== A0A0D9RXI5 Midasin, Chlorocebus sabaeus ==

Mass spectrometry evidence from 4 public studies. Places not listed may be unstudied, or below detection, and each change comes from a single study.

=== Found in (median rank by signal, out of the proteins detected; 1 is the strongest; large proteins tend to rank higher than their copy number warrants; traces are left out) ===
- COS-7 cells — #1500 of 7900 (1 study)
- Vero E6 cells — #1900 of 5100 (2 studies, 920 to 2800)
- Vero E6 cells (Chlorocebus sabaeus with Severe acute respiratory syndrome coronavirus 2) — #2500 of 4400 (3 studies, 730 to 2900)